Protein abundance in unstimulated human HaCaT keratinocytes (1 to 273 of 9577)

HaCaT is a spontaneously immortalised human skin keratinocyte line. Whole-cell lysates of unstimulated cells, serum-starved for 4 hours after 48 hours without a medium change, were analysed by single-shot label-free mass spectrometry within a multi-cell-line proteome atlas.

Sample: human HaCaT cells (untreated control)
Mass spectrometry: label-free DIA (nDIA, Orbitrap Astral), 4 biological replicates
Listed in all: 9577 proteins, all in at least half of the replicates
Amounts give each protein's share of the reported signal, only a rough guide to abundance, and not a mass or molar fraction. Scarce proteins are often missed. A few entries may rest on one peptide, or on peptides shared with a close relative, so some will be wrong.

| rank | gene | name | amount (%) |
| --- | --- | --- | --- |
| 1 | H4C1 | Histone H4 | 1.4 |
| 2 | ACTB | Actin, cytoplasmic 1 | 1.4 |
| 3 | EEF1A1 | Elongation factor 1-alpha 1 | 1.2 |
| 4 | H2BC12L | Histone H2B type F-S | 0.92 |
| 5 | TUBA1B | Tubulin alpha-1B chain | 0.82 |
| 6 | GAPDH | Glyceraldehyde-3-phosphate dehydrogenase | 0.82 |
| 7 | KRT7 | Keratin, type II cytoskeletal 7 | 0.78 |
| 8 | H2BC21 | Histone H2B type 2-E | 0.66 |
| 9 | PKM | Pyruvate kinase PKM | 0.65 |
| 10 | KRT6A | Keratin, type II cytoskeletal 6A | 0.59 |
| 11 | H2AC4/H2AC25 | Histone H2A type 1-B/E | 0.55 |
| 12 | H1-3 | Histone H1.3 | 0.5 |
| 13 | ANXA2 | Annexin A2 | 0.44 |
| 14 | TUBB4B | Tubulin beta-4B chain | 0.42 |
| 15 | PRDX1 | Peroxiredoxin-1 | 0.42 |
| 16 | PPIA | Peptidyl-prolyl cis-trans isomerase A | 0.42 |
| 17 | HSP90AB1 | Heat shock protein HSP 90-beta | 0.41 |
| 18 | YWHAB | 14-3-3 protein beta/alpha | 0.4 |
| 19 | CFL1 | Cofilin-1 | 0.39 |
| 20 | HSPA1A/HSPA1B | Heat shock 70 kDa protein 1A | 0.38 |
| 21 | KRT14 | Keratin, type I cytoskeletal 14 | 0.36 |
| 22 | RPS27A | Ubiquitin-ribosomal protein eS31 fusion protein | 0.35 |
| 23 | ACTG1 | Actin, cytoplasmic 2 | 0.33 |
| 24 | KRT19 | Keratin, type I cytoskeletal 19 | 0.33 |
| 25 | S100A11 | Protein S100-A11 | 0.33 |
| 26 | PFN1 | Profilin-1 | 0.32 |
| 27 | ENO1 | Alpha-enolase | 0.28 |
| 28 | LDHA | L-lactate dehydrogenase A chain | 0.27 |
| 29 | HSPA8 | Heat shock cognate 71 kDa protein | 0.27 |
| 30 | H3C1 | Histone H3.1 | 0.27 |
| 31 | KRT8 | Keratin, type II cytoskeletal 8 | 0.26 |
| 32 | HSP90AA1 | Heat shock protein HSP 90-alpha | 0.26 |
| 33 | HSPB1 | Heat shock protein beta-1 | 0.24 |
| 34 | RPL15 | Large ribosomal subunit protein eL15 | 0.24 |
| 35 | NCL | Nucleolin | 0.23 |
| 36 | TUBB | Tubulin beta chain | 0.23 |
| 37 | HNRNPA2B1 | Heterogeneous nuclear ribonucleoproteins A2/B1 | 0.22 |
| 38 | SLC25A5 | ADP/ATP translocase 2 | 0.22 |
| 39 | TRAP1 | Heat shock protein 75 kDa, mitochondrial | 0.22 |
| 40 | GSTP1 | Glutathione S-transferase P | 0.22 |
| 41 | ANXA1 | Annexin A1 | 0.22 |
| 42 | TPM3 | Tropomyosin alpha-3 chain | 0.21 |
| 43 | RPL7 | Large ribosomal subunit protein uL30 | 0.21 |
| 44 | H1-5 | Histone H1.5 | 0.21 |
| 45 | RAN | GTP-binding nuclear protein Ran | 0.21 |
| 46 | YWHAZ | 14-3-3 protein zeta/delta | 0.21 |
| 47 | RPL4 | Large ribosomal subunit protein uL4 | 0.2 |
| 48 | TXN | Thioredoxin | 0.2 |
| 49 | HNRNPCL3/HNRNPCL4 | Heterogeneous nuclear ribonucleoprotein C-like 3 | 0.2 |
| 50 | PGK1 | Phosphoglycerate kinase 1 | 0.2 |
| 51 | HSPE1 | 10 kDa heat shock protein, mitochondrial | 0.2 |
| 52 | PPIB | Peptidyl-prolyl cis-trans isomerase B | 0.2 |
| 53 | PRDX6 | Peroxiredoxin-6 | 0.2 |
| 54 | RPL6 | Large ribosomal subunit protein eL6 | 0.2 |
| 55 | PWWP4 | Putative PWWP domain-containing DNA repair factor 4 | 0.19 |
| 56 | LDHB | L-lactate dehydrogenase B chain | 0.18 |
| 57 | SETSIP | Protein SETSIP | 0.18 |
| 58 | AHNAK | Neuroblast differentiation-associated protein AHNAK | 0.18 |
| 59 | ALDOA | Fructose-bisphosphate aldolase A | 0.18 |
| 60 | ANXA5 | Annexin A5 | 0.18 |
| 61 | ATP5F1A | ATP synthase F(1) complex subunit alpha, mitochondrial | 0.17 |
| 62 | RANBP17 | Ran-binding protein 17 | 0.17 |
| 63 | HSPD1 | 60 kDa heat shock protein, mitochondrial | 0.17 |
| 64 | RPLP2 | Large ribosomal subunit protein P2 | 0.17 |
| 65 | ARF3 | ADP-ribosylation factor 3 | 0.17 |
| 66 | HNRNPC | Heterogeneous nuclear ribonucleoproteins C1/C2 | 0.17 |
| 67 | RPL18 | Large ribosomal subunit protein eL18 | 0.17 |
| 68 | YWHAE | 14-3-3 protein epsilon | 0.16 |
| 69 | LSM3 | U6 snRNA-associated Sm-like protein LSm3 | 0.16 |
| 70 | EIF5A | Eukaryotic translation initiation factor 5A-1 | 0.16 |
| 71 | HNRNPK | Heterogeneous nuclear ribonucleoprotein K | 0.16 |
| 72 | LMNA | Prelamin-A/C | 0.16 |
| 73 | RPL27A | Large ribosomal subunit protein uL15 | 0.15 |
| 74 | RPL22 | Large ribosomal subunit protein eL22 | 0.15 |
| 75 | CLIC1 | Chloride intracellular channel protein 1 | 0.15 |
| 76 | TAGLN2 | Transgelin-2 | 0.15 |
| 77 | EEF1G | Elongation factor 1-gamma | 0.15 |
| 78 | RDX | Radixin | 0.15 |
| 79 | NPM1 | Nucleophosmin | 0.15 |
| 80 | TPI1 | Triosephosphate isomerase | 0.15 |
| 81 | KRT18 | Keratin, type I cytoskeletal 18 | 0.15 |
| 82 | RACK1 | Small ribosomal subunit protein RACK1 | 0.14 |
| 83 | NME2 | Nucleoside diphosphate kinase B | 0.14 |
| 84 | H1-2 | Histone H1.2 | 0.14 |
| 85 | RPL7A | Large ribosomal subunit protein eL8 | 0.14 |
| 86 | RPS3 | Small ribosomal subunit protein uS3 | 0.14 |
| 87 | RPS13 | Small ribosomal subunit protein uS15 | 0.14 |
| 88 | RPL11 | Large ribosomal subunit protein uL5 | 0.14 |
| 89 | VDAC2 | Non-selective voltage-gated ion channel VDAC2 | 0.14 |
| 90 | RAB1B | Ras-related protein Rab-1B | 0.14 |
| 91 | HSPA5 | Endoplasmic reticulum chaperone BiP | 0.14 |
| 92 | RPL31 | Large ribosomal subunit protein eL31 | 0.13 |
| 93 | RPS8 | Small ribosomal subunit protein eS8 | 0.13 |
| 94 | HNRNPA1 | Heterogeneous nuclear ribonucleoprotein A1 | 0.13 |
| 95 | EIF4A2 | Eukaryotic initiation factor 4A-II | 0.13 |
| 96 | RPSA | Small ribosomal subunit protein uS2 | 0.13 |
| 97 | PGAM1 | Phosphoglycerate mutase 1 | 0.13 |
| 98 | PLP2 | Proteolipid protein 2 | 0.13 |
| 99 | EEF2 | Elongation factor 2 | 0.13 |
| 100 | PHGDH | D-3-phosphoglycerate dehydrogenase | 0.13 |
| 101 | VDAC1 | Non-selective voltage-gated ion channel VDAC1 | 0.13 |
| 102 | H2AC21 | Histone H2A type 2-B | 0.13 |
| 103 | MDH2 | Malate dehydrogenase, mitochondrial | 0.13 |
| 104 | ATP5F1B | ATP synthase F(1) complex subunit beta, mitochondrial | 0.12 |
| 105 | HSP90B1 | Endoplasmin | 0.12 |
| 106 | HNRNPU | Heterogeneous nuclear ribonucleoprotein U | 0.12 |
| 107 | ANXA8 | Annexin A8 | 0.12 |
| 108 | HSPA9 | Stress-70 protein, mitochondrial | 0.12 |
| 109 | FLNB | Filamin-B | 0.12 |
| 110 | RPS16 | Small ribosomal subunit protein uS9 | 0.12 |
| 111 | PRDX5 | Peroxiredoxin-5, mitochondrial | 0.12 |
| 112 | HMGB1 | High mobility group protein B1 | 0.12 |
| 113 | CTSD | Cathepsin D | 0.12 |
| 114 | ATP5PD | ATP synthase peripheral stalk subunit d, mitochondrial | 0.12 |
| 115 | EEF1D | Elongation factor 1-delta | 0.12 |
| 116 | RPS25 | Small ribosomal subunit protein eS25 | 0.12 |
| 117 | ACTN1 | Alpha-actinin-1 | 0.11 |
| 118 | RPS4X | Small ribosomal subunit protein eS4, X isoform | 0.11 |
| 119 | CLTC | Clathrin heavy chain 1 | 0.11 |
| 120 | RPL14 | Large ribosomal subunit protein eL14 | 0.11 |
| 121 | AK5 | Adenylate kinase isoenzyme 5 | 0.11 |
| 122 | RPLP1 | Large ribosomal subunit protein P1 | 0.11 |
| 123 | PHB2 | Prohibitin-2 | 0.11 |
| 124 | STMN1 | Stathmin | 0.11 |
| 125 | RPL13 | Large ribosomal subunit protein eL13 | 0.11 |
| 126 | PABPC1 | Polyadenylate-binding protein 1 | 0.11 |
| 127 | EBF2 | Transcription factor COE2 | 0.11 |
| 128 | RPL13A | Large ribosomal subunit protein uL13 | 0.11 |
| 129 | TALDO1 | Transaldolase | 0.1 |
| 130 | PSMA8 | Proteasome subunit alpha-type 8 | 0.1 |
| 131 | PHB1 | Prohibitin 1 | 0.1 |
| 132 | DHX9 | ATP-dependent RNA helicase A | 0.1 |
| 133 | RPS10 | Small ribosomal subunit protein eS10 | 0.1 |
| 134 | PPA1 | Inorganic pyrophosphatase | 0.1 |
| 135 | MYH9 | Myosin-9 | 0.1 |
| 136 | CS | Citrate synthase, mitochondrial | 0.099 |
| 137 | RPLP0 | Large ribosomal subunit protein uL10 | 0.098 |
| 138 | FSCN1 | Fascin | 0.098 |
| 139 | PDLIM1 | PDZ and LIM domain protein 1 | 0.097 |
| 140 | UBE2NL | Putative ubiquitin-conjugating enzyme E2 N-like | 0.097 |
| 141 | AHCY | Adenosylhomocysteinase | 0.097 |
| 142 | RPS18 | Small ribosomal subunit protein uS13 | 0.096 |
| 143 | SRSF3 | Serine/arginine-rich splicing factor 3 | 0.096 |
| 144 | RPS14 | Small ribosomal subunit protein uS11 | 0.095 |
| 145 | BANF1 | Barrier-to-autointegration factor | 0.095 |
| 146 | RPS2 | Small ribosomal subunit protein uS5 | 0.094 |
| 147 | RPL9 | Large ribosomal subunit protein uL6 | 0.094 |
| 148 | SET | Protein SET | 0.093 |
| 149 | SFPQ | Splicing factor, proline- and glutamine-rich | 0.092 |
| 150 | CALR | Calreticulin | 0.091 |
| 151 | AGR3 | Anterior gradient protein 3 | 0.09 |
| 152 | MYL6B | Myosin light chain 6B | 0.09 |
| 153 | FLNA | Filamin-A | 0.09 |
| 154 | EZR | Ezrin | 0.089 |
| 155 | P4HB | Protein disulfide-isomerase | 0.089 |
| 156 | CRMP1 | Dihydropyrimidinase-related protein 1 | 0.089 |
| 157 | MDH1 | Malate dehydrogenase, cytoplasmic | 0.089 |
| 158 | EEF1B2 | Elongation factor 1-beta | 0.089 |
| 159 | DDX39A | ATP-dependent RNA helicase DDX39A | 0.088 |
| 160 | TAF15 | TATA-binding protein-associated factor 2N | 0.088 |
| 161 | CALML3 | Calmodulin-like protein 3 | 0.088 |
| 162 | ILF2 | Interleukin enhancer-binding factor 2 | 0.088 |
| 163 | PRDX2 | Peroxiredoxin-2 | 0.087 |
| 164 | H1-4 | Histone H1.4 | 0.087 |
| 165 | VCP | Transitional endoplasmic reticulum ATPase | 0.086 |
| 166 | SUMO2 | Small ubiquitin-related modifier 2 | 0.086 |
| 167 | CCDC158 | Coiled-coil domain-containing protein 158 | 0.086 |
| 168 | GSTO1 | Glutathione S-transferase omega-1 | 0.085 |
| 169 | S100A14 | Protein S100-A14 | 0.085 |
| 170 | DPYSL5 | Dihydropyrimidinase-related protein 5 | 0.085 |
| 171 | EIF4A1 | Eukaryotic initiation factor 4A-I | 0.084 |
| 172 | RPL26 | Large ribosomal subunit protein uL24 | 0.084 |
| 173 | CCT6A | T-complex protein 1 subunit zeta | 0.084 |
| 174 | RPS7 | Small ribosomal subunit protein eS7 | 0.084 |
| 175 | RPN1 | Dolichyl-diphosphooligosaccharide--protein glycosyltransferase subunit 1 | 0.084 |
| 176 | HNRNPM | Heterogeneous nuclear ribonucleoprotein M | 0.084 |
| 177 | S100A6 | Protein S100-A6 | 0.083 |
| 178 | MRPL12 | Large ribosomal subunit protein bL12m | 0.083 |
| 179 | SLC3A2 | Amino acid transporter heavy chain SLC3A2 | 0.082 |
| 180 | CLTCL1 | Clathrin heavy chain 2 | 0.082 |
| 181 | PDIA3 | Protein disulfide-isomerase A3 | 0.08 |
| 182 | PSAT1 | Phosphoserine aminotransferase | 0.08 |
| 183 | PSMA1 | Proteasome subunit alpha type-1 | 0.079 |
| 184 | GDI2 | Rab GDP dissociation inhibitor beta | 0.079 |
| 185 | CCT2 | T-complex protein 1 subunit beta | 0.079 |
| 186 | HNRNPD | Heterogeneous nuclear ribonucleoprotein D0 | 0.079 |
| 187 | HNRNPH1 | Heterogeneous nuclear ribonucleoprotein H | 0.078 |
| 188 | RPL23A | Large ribosomal subunit protein uL23 | 0.078 |
| 189 | VDAC3 | Non-selective voltage-gated ion channel VDAC3 | 0.078 |
| 190 | RTN4 | Reticulon-4 | 0.078 |
| 191 | TKT | Transketolase | 0.078 |
| 192 | H3-7 | Histone H3-7 | 0.077 |
| 193 | CSE1L | Exportin-2 | 0.077 |
| 194 | MT-CO2 | Cytochrome c oxidase subunit 2 | 0.077 |
| 195 | RPL21 | Large ribosomal subunit protein eL21 | 0.077 |
| 196 | TPM4 | Tropomyosin alpha-4 chain | 0.077 |
| 197 | APEX1 | DNA repair nuclease/redox regulator APEX1 | 0.076 |
| 198 | RPS19 | Small ribosomal subunit protein eS19 | 0.076 |
| 199 | PCBP1 | Poly(rC)-binding protein 1 | 0.076 |
| 200 | SFN | 14-3-3 protein sigma | 0.076 |
| 201 | COX7C | Cytochrome c oxidase subunit 7C, mitochondrial | 0.075 |
| 202 | IQGAP1 | Ras GTPase-activating-like protein IQGAP1 | 0.075 |
| 203 | FAU | Ubiquitin-like FUBI-ribosomal protein eS30 fusion protein | 0.074 |
| 204 | PA2G4 | Proliferation-associated protein 2G4 | 0.074 |
| 205 | HNRNPA3 | Heterogeneous nuclear ribonucleoprotein A3 | 0.074 |
| 206 | DDX5 | Probable ATP-dependent RNA helicase DDX5 | 0.073 |
| 207 | RPL8 | Large ribosomal subunit protein uL2 | 0.073 |
| 208 | RPL17 | Large ribosomal subunit protein uL22 | 0.073 |
| 209 | STIP1 | Stress-induced-phosphoprotein 1 | 0.073 |
| 210 | TMPO | Lamina-associated polypeptide 2, isoform alpha | 0.073 |
| 211 | ARPC4 | Actin-related protein 2/3 complex subunit 4 | 0.073 |
| 212 | MTHFD1 | C-1-tetrahydrofolate synthase, cytoplasmic | 0.072 |
| 213 | RPL35 | Large ribosomal subunit protein uL29 | 0.071 |
| 214 | YBX1 | Y-box-binding protein 1 | 0.071 |
| 215 | RPL5 | Large ribosomal subunit protein uL18 | 0.07 |
| 216 | CCT3 | T-complex protein 1 subunit gamma | 0.07 |
| 217 | PSME1 | Proteasome activator complex subunit 1 | 0.07 |
| 218 | KRT13 | Keratin, type I cytoskeletal 13 | 0.07 |
| 219 | GLRX3 | Glutaredoxin-3 | 0.07 |
| 220 | S100A10 | Protein S100-A10 | 0.07 |
| 221 | RPS6 | Small ribosomal subunit protein eS6 | 0.07 |
| 222 | PCBP2 | Poly(rC)-binding protein 2 | 0.069 |
| 223 | RPS24 | Small ribosomal subunit protein eS24 | 0.069 |
| 224 | RPS9 | Small ribosomal subunit protein uS4 | 0.069 |
| 225 | SUB1 | Activated RNA polymerase II transcriptional coactivator p15 | 0.069 |
| 226 | ACTN4 | Alpha-actinin-4 | 0.069 |
| 227 | SLC25A3 | Solute carrier family 25 member 3 | 0.069 |
| 228 | MIF | Macrophage migration inhibitory factor | 0.068 |
| 229 | DDOST | Dolichyl-diphosphooligosaccharide--protein glycosyltransferase 48 kDa subunit | 0.068 |
| 230 | TUFM | Elongation factor Tu, mitochondrial | 0.068 |
| 231 | ANXA13 | Annexin A13 | 0.068 |
| 232 | RPS20 | Small ribosomal subunit protein uS10 | 0.068 |
| 233 | ANP32A | Acidic leucine-rich nuclear phosphoprotein 32 family member A | 0.068 |
| 234 | XRCC5 | X-ray repair cross-complementing protein 5 | 0.068 |
| 235 | HLA-A | HLA class I histocompatibility antigen, A alpha chain | 0.068 |
| 236 | G6PD | Glucose-6-phosphate 1-dehydrogenase | 0.067 |
| 237 | COX4I1 | Cytochrome c oxidase subunit 4 isoform 1, mitochondrial | 0.067 |
| 238 | UQCR10 | Cytochrome b-c1 complex subunit 9 | 0.067 |
| 239 | PDIA6 | Protein disulfide-isomerase A6 | 0.066 |
| 240 | NACA | Nascent polypeptide-associated complex subunit alpha, muscle-specific form | 0.066 |
| 241 | CD9 | CD9 antigen | 0.066 |
| 242 | TSN | Translin | 0.066 |
| 243 | CALM1/CALM2/CALM3 | Calmodulin-1 | 0.065 |
| 244 | S100A16 | Protein S100-A16 | 0.065 |
| 245 | RAB7A | Ras-related protein Rab-7a | 0.065 |
| 246 | MARCKS | Myristoylated alanine-rich C-kinase substrate | 0.065 |
| 247 | RPL27 | Large ribosomal subunit protein eL27 | 0.065 |
| 248 | CCT8 | T-complex protein 1 subunit theta | 0.064 |
| 249 | XRCC6 | X-ray repair cross-complementing protein 6 | 0.064 |
| 250 | C1QBP | Complement component 1 Q subcomponent-binding protein, mitochondrial | 0.064 |
| 251 | GOT2 | Aspartate aminotransferase, mitochondrial | 0.064 |
| 252 | NAP1L1 | Nucleosome assembly protein 1-like 1 | 0.064 |
| 253 | CACYBP | Calcyclin-binding protein | 0.063 |
| 254 | PABPN1 | Polyadenylate-binding protein 2 | 0.063 |
| 255 | LASP1 | LIM and SH3 domain protein 1 | 0.063 |
| 256 | PLS3 | Plastin-3 | 0.062 |
| 257 | FCRLA | Fc receptor-like A | 0.062 |
| 258 | SSB | Lupus La protein | 0.062 |
| 259 | CAPZA1 | F-actin-capping protein subunit alpha-1 | 0.062 |
| 260 | SNRPD2 | Small nuclear ribonucleoprotein Sm D2 | 0.062 |
| 261 | LMNB1 | Lamin-B1 | 0.062 |
| 262 | YWHAQ | 14-3-3 protein theta | 0.061 |
| 263 | RPS12 | Small ribosomal subunit protein eS12 | 0.061 |
| 264 | PTMA | Prothymosin alpha | 0.061 |
| 265 | TXNDC17 | Thioredoxin domain-containing protein 17 | 0.061 |
| 266 | HNRNPDL | Heterogeneous nuclear ribonucleoprotein D-like | 0.06 |
| 267 | MACROH2A1 | Core histone macro-H2A.1 | 0.06 |
| 268 | TCP1 | T-complex protein 1 subunit alpha | 0.06 |
| 269 | SRSF1 | Serine/arginine-rich splicing factor 1 | 0.06 |
| 270 | PARK7 | Parkinson disease protein 7 | 0.06 |
| 271 | PGD | 6-phosphogluconate dehydrogenase, decarboxylating | 0.06 |
| 272 | SLC25A6 | ADP/ATP translocase 3 | 0.06 |
| 273 | RPL10A | Large ribosomal subunit protein uL1 | 0.059 |

Keratins 6A, 7, 14 and 19 are prominent, with keratin 14 marking the basal keratinocyte phenotype, and desmocollin-3 is detected further down. Peptides shared between close paralogs can be credited to an unexpected family member, so isoform-level calls should be read with care.